# Metabolite changes in Salmonella enterica lacking the enamine/imine deaminase RidA

RidA deaminates the reactive enamine/imine intermediates released by pyridoxal-phosphate-dependent enzymes such as serine/threonine dehydratase. Without it, 2-aminoacrylate builds up and damages other pyridoxal-phosphate enzymes, disturbing amino acid metabolism. Here a ridA mutant of Salmonella enterica serovar Typhimurium was compared with its wild-type parent, both grown in M9 minimal medium.

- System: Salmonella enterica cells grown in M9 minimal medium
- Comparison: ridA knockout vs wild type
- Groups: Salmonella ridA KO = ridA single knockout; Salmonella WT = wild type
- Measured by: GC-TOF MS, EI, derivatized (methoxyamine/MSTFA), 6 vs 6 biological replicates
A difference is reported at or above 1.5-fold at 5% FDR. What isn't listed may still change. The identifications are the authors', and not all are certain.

Of 132 compounds compared, 9 were higher and 10 lower in “Salmonella ridA KO” than in “Salmonella WT”.

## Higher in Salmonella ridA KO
{"name": "2-Hydroxyglutaric acid", "factor": "8.9-fold", "q": "5e-06"}
{"name": "2-Isopropylmalic acid", "factor": "6.3-fold", "q": "3e-06"}
{"name": "Inosine monophosphate", "factor": "5.6-fold", "q": "5e-07"}
{"name": "Lactic acid", "factor": "4-fold", "q": "4e-05"}
{"name": "Tryptophan", "factor": "2-fold", "q": 0.0004}
{"name": "Glycine", "factor": "2-fold", "q": 0.0002}
{"name": "Ribose 5-phosphate", "factor": "1.9-fold", "q": 0.004}
{"name": "Isoleucine", "factor": "1.7-fold", "q": 0.005}
{"name": "4-Hydroxyphenylacetic acid", "factor": "1.6-fold", "q": 0.04}

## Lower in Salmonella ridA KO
{"molecule": "Glutamine", "factor": "9.5-fold", "q": 0.0004}
{"molecule": "Norleucine", "factor": "2.7-fold", "q": 0.002}
{"molecule": "Aspartic acid", "factor": "2.7-fold", "q": 0.001}
{"molecule": "Guanosine", "factor": "2.1-fold", "q": 0.0003}
{"molecule": "Norvaline", "factor": "2-fold", "q": 0.007}
{"molecule": "N-Acetylaspartic acid", "factor": "2-fold", "q": 0.04}
{"molecule": "Guanine", "factor": "2-fold", "q": 0.002}
{"molecule": "Glutamic acid", "factor": "1.7-fold", "q": 0.02}
{"molecule": "Alanine", "factor": "1.6-fold", "q": 0.0003}
{"molecule": "Ethanolamine", "factor": "1.6-fold", "q": 0.002}

The rises in 2-isopropylmalate, an intermediate of leucine synthesis, and in isoleucine point to disturbed branched-chain amino acid metabolism. Glutamine falls most sharply, with aspartate and glutamate also lower. The noncanonical amino acids norleucine and norvaline, which are by-products of the leucine pathway, are both reduced.